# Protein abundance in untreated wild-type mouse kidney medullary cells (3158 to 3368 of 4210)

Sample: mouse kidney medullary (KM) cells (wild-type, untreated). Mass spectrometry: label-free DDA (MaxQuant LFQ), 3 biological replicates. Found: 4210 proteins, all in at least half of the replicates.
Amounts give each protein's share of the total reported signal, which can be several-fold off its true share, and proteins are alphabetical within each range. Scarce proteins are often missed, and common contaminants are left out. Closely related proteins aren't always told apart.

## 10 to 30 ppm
- 2410004B18Rik UPF0690 protein C1orf52 homolog
- Abcb1b ATP-dependent translocase ABCB1
- Actr8 Actin-related protein 8
- Adgrl2 Adhesion G protein-coupled receptor L2
- Ado 2-aminoethanethiol dioxygenase
- Aen Apoptosis-enhancing nuclease
- Aftph Aftiphilin
- Amotl2 Angiomotin-like protein 2
- Ampd3 AMP deaminase 3
- Ankhd1 Ankyrin repeat and KH domain containing 1
- Arhgap17 Rho GTPase-activating protein 17
- Arhgef18 Rho guanine nucleotide exchange factor 18
- Arhgef40 Rho guanine nucleotide exchange factor 40
- Arl8a ADP-ribosylation factor-like protein 8A
- Armc6 Armadillo repeat-containing protein 6
- Aspscr1 Tether containing UBX domain for GLUT4
- Atp5mg ATP synthase F(0) complex subunit g, mitochondrial
- Atp5mk ATP synthase F(0) complex subunit k, mitochondrial
- Bacc1 BPTF-associated chromatin complex component 1
- Baiap2l1 BAR/IMD domain-containing adapter protein 2-like 1
- Bcap29 B-cell receptor-associated protein 29
- Bclaf3 BCLAF1 and THRAP3 family member 3
- Bmp2k BMP-2-inducible protein kinase
- Bpnt2 Golgi-resident adenosine 3',5'-bisphosphate 3'-phosphatase
- Cactin Splicing factor Cactin
- Carmil1 Capping protein regulator and myosin 1 linker 1
- Cav2 Caveolin-2
- Cbr1 Carbonyl reductase [NADPH] 1
- Cc2d1b Coiled-coil and C2 domain-containing protein 1B
- Ccnh Cyclin-H
- Ccnk Cyclin-K
- Cd47 Leukocyte surface antigen CD47
- Cd63 CD63 antigen
- Cd81 CD81 antigen
- Cdc27 Cell division cycle protein 27 homolog
- Cdh16 Cadherin-16
- Cdh3 Cadherin-3
- Cdk13 Cyclin-dependent kinase 13
- Cenpv Centromere protein V
- Cep170 Centrosomal protein of 170 kDa
- Chrac1 Chromatin accessibility complex protein 1
- Clk3 Dual specificity protein kinase CLK3
- Coasy Bifunctional coenzyme A synthase
- Commd8 COMM domain-containing protein 8
- Coq5 2-methoxy-6-polyprenyl-1,4-benzoquinol methylase, mitochondrial
- Coq6 Ubiquinone biosynthesis monooxygenase COQ6, mitochondrial
- Cstf2t Cleavage stimulation factor subunit 2 tau variant
- Ctsc Dipeptidyl peptidase 1
- Dhx30 ATP-dependent RNA helicase DHX30
- Dlgap4 Disks large-associated protein 4
- Dpp9 Dipeptidyl peptidase 9
- Dynll2 Dynein light chain 2, cytoplasmic
- Dyrk1a Dual specificity tyrosine-phosphorylation-regulated kinase 1A
- Echdc3 Enoyl-CoA hydratase domain-containing protein 3, mitochondrial
- Ehbp1l1 EH domain-binding protein 1-like protein 1
- Eif4ebp1 Eukaryotic translation initiation factor 4E-binding protein 1
- Emc10 ER membrane protein complex subunit 10
- Eogt EGF domain-specific O-linked N-acetylglucosamine transferase
- Exoc5 Exocyst complex component 5
- Exoc8 Exocyst complex component 8
- Fnbp4 Formin-binding protein 4
- Fundc2 FUN14 domain-containing protein 2
- Gabpa GA-binding protein alpha chain
- Gcsh Glycine cleavage system H protein, mitochondrial
- Gmeb2 Glucocorticoid modulatory element-binding protein 2
- Gnpat Dihydroxyacetone phosphate acyltransferase
- Golim4 Golgi integral membrane protein 4
- Gorasp1 Golgi reassembly-stacking protein 1
- Gpc4 Glypican-4
- Grcc10 Protein C10
- Grpel2 GrpE protein homolog 2, mitochondrial
- Gtpbp10 GTP-binding protein 10
- Guf1 Translation factor Guf1, mitochondrial
- Hddc2 5'-deoxynucleotidase HDDC2
- Hsdl1 Inactive hydroxysteroid dehydrogenase-like protein 1
- Ikbkg NF-kappa-B essential modulator
- Impdh1 Inosine-5'-monophosphate dehydrogenase 1
- Incenp Inner centromere protein
- Ints2 Integrator complex subunit 2
- Irgm1 Immunity-related GTPase family M protein 1
- Isyna1 Inositol-3-phosphate synthase 1
- Itgb5 Integrin beta-5
- Keap1 Kelch-like ECH-associated protein 1
- Klhdc4 Kelch domain-containing protein 4
- Lactb2 Endoribonuclease LACTB2
- Lage3 EKC/KEOPS complex subunit Lage3
- Lpcat1 Lysophosphatidylcholine acyltransferase 1
- Lzts2 Leucine zipper putative tumor suppressor 2
- Manba Beta-mannosidase
- Map4k4 Mitogen-activated protein kinase kinase kinase kinase 4
- Mcl1 Induced myeloid leukemia cell differentiation protein Mcl-1 homolog
- Mcm3ap Germinal-center associated nuclear protein
- Mcrip1 Mapk-regulated corepressor-interacting protein 1
- Mfn1 Mitofusin-1
- Mgst3 Glutathione S-transferase 3, mitochondrial
- Mipep Mitochondrial intermediate peptidase
- Mlkl Mixed lineage kinase domain-like protein
- Mmab Corrinoid adenosyltransferase MMAB
- Mrfap1 MORF4 family-associated protein 1
- Mrps18c Small ribosomal subunit protein bS18m
- Mrps21 Small ribosomal subunit protein bS21m
- Mta3 Metastasis-associated protein MTA3
- Mtif3 Translation initiation factor IF-3, mitochondrial
- Mtor Serine/threonine-protein kinase mTOR
- Mvd Diphosphomevalonate decarboxylase
- Nbas Neuroblastoma amplified sequence
- Ndufaf5 Arginine-hydroxylase NDUFAF5, mitochondrial
- Ndufb3 NADH dehydrogenase [ubiquinone] 1 beta subcomplex subunit 3
- Neu1 Sialidase-1
- Nfix Nuclear factor 1 X-type
- Nob1 RNA-binding protein NOB1
- Nptn Neuroplastin
- Nsmce1 Non-structural maintenance of chromosomes element 1 homolog
- Nsmce3 Non-structural maintenance of chromosomes element 3 homolog
- Nsun4 5-cytosine rRNA methyltransferase NSUN4
- Nsun5 28S rRNA (cytosine-C(5))-methyltransferase
- Nt5c3a Cytosolic 5'-nucleotidase 3A
- Nt5c3b 7-methylguanosine phosphate-specific 5'-nucleotidase
- Nubp2 Cytosolic Fe-S cluster assembly factor NUBP2
- Nusap1 Nucleolar and spindle-associated protein 1
- Orc2 Origin recognition complex subunit 2
- Osgep tRNA N6-adenosine threonylcarbamoyltransferase
- Pacs1 Phosphofurin acidic cluster sorting protein 1
- Pbk Lymphokine-activated killer T-cell-originated protein kinase
- Pcbd2 Pterin-4-alpha-carbinolamine dehydratase 2
- Pcyox1l Prenylcysteine oxidase 1-like
- Pex14 Peroxisomal membrane protein PEX14
- Phactr4 Phosphatase and actin regulator 4
- Phf14 PHD finger protein 14
- Pi4k2a Phosphatidylinositol 4-kinase type 2-alpha
- Pigs GPI-anchor transamidase component PIGS
- Pik3c2a Phosphatidylinositol 4-phosphate 3-kinase C2 domain-containing subunit alpha
- Pomp Proteasome maturation protein
- Ppm1b Protein phosphatase 1B
- Ppp1r11 E3 ubiquitin-protein ligase PPP1R11
- Ppp1r21 Protein phosphatase 1 regulatory subunit 21
- Ppp4r3b Serine/threonine-protein phosphatase 4 regulatory subunit 3B
- Prkacb cAMP-dependent protein kinase catalytic subunit beta
- Psmg4 Proteasome assembly chaperone 4
- Ptpn9 Tyrosine-protein phosphatase non-receptor type 9
- Pxdn Peroxidasin homolog
- Q3TQI7 Splicing factor C9orf78 homolog
- Q80X32 UPF0461 protein C5orf24 homolog
- Q9D7E4 UPF0449 protein C19orf25 homolog
- Qtrt2 Queuine tRNA-ribosyltransferase accessory subunit 2
- Rab22a Ras-related protein Rab-22A
- Rab25 Ras-related protein Rab-25
- Rab34 Ras-related protein Rab-34
- Ranbp10 Ran-binding protein 10
- Rasa3 Ras GTPase-activating protein 3
- Riox1 Ribosomal oxygenase 1
- Rmdn3 Regulator of microtubule dynamics protein 3
- Rnf114 E3 ubiquitin-protein ligase RNF114
- Rnpep Aminopeptidase B
- Rpp25l Ribonuclease P protein subunit p25-like protein
- Rps6ka4 Ribosomal protein S6 kinase alpha-4
- Rsrc2 Arginine/serine-rich coiled-coil protein 2
- Rufy3 Protein RUFY3
- Sap130 Histone deacetylase complex subunit SAP130
- Sdf4 45 kDa calcium-binding protein
- Serhl Serine hydrolase-like protein
- Sh3bgrl Adapter Sh3bgrl
- Sh3d19 SH3 domain-containing protein 19
- Shc1 SHC-transforming protein 1
- Sil1 Nucleotide exchange factor SIL1
- Sirt5 NAD-dependent protein deacylase sirtuin-5, mitochondrial
- Slain2 SLAIN motif-containing protein 2
- Slc38a2 Sodium-coupled neutral amino acid symporter 2
- Slc39a10 Zinc transporter ZIP10
- Slc39a7 Zinc transporter SLC39A7
- Smad1 Mothers against decapentaplegic homolog 1
- Smarcd1 SWI/SNF-related matrix-associated actin-dependent regulator of chromatin subfamily D member 1
- Snap47 Synaptosomal-associated protein 47
- Snapin SNARE-associated protein Snapin
- Spag7 Sperm-associated antigen 7
- Srek1 Splicing regulatory glutamine/lysine-rich protein 1
- Srfbp1 Serum response factor-binding protein 1
- Ss18 Protein SSXT
- Steap1 STEAP1 protein
- Steep1 STING ER exit protein
- Stk38 Serine/threonine-protein kinase 38
- Stxbp1 Syntaxin-binding protein 1
- Syne2 Nesprin-2
- Synrg Synergin gamma
- Tax1bp1 Tax1-binding protein 1 homolog
- Tbl1xr1 F-box-like/WD repeat-containing protein TBL1XR1
- Tbl2 Transducin beta-like protein 2
- Thnsl1 Threonine synthase-like 1
- Tmem33 Transmembrane protein 33
- Tmem43 Transmembrane protein 43
- Tmx1 Thioredoxin-related transmembrane protein 1
- Tor2a Torsin-2A
- Tp53bp2 Apoptosis-stimulating of p53 protein 2
- Tpd52l1 Tumor protein D53
- Tprg1l Tumor protein p63-regulated gene 1-like protein
- Trappc3 Trafficking protein particle complex subunit 3
- Trpv4 Transient receptor potential cation channel subfamily V member 4
- Tsen34 tRNA-splicing endonuclease subunit Sen34
- Ttc27 Tetratricopeptide repeat protein 27
- Ube2h Ubiquitin-conjugating enzyme E2 H
- Ubxn6 UBX domain-containing protein 6
- Uprt Uracil phosphoribosyltransferase homolog
- Vars2 Valine--tRNA ligase, mitochondrial
- Vcpip1 Deubiquitinating protein VCPIP1
- Vps33a Vacuolar protein sorting-associated protein 33A
- Vps36 Vacuolar protein-sorting-associated protein 36
- Washc1 WASH complex subunit 1
- Zdhhc13 Palmitoyltransferase ZDHHC13
- Zmat2 Zinc finger matrin-type protein 2
- Znf830 Zinc finger protein 830
- Zwilch Protein zwilch homolog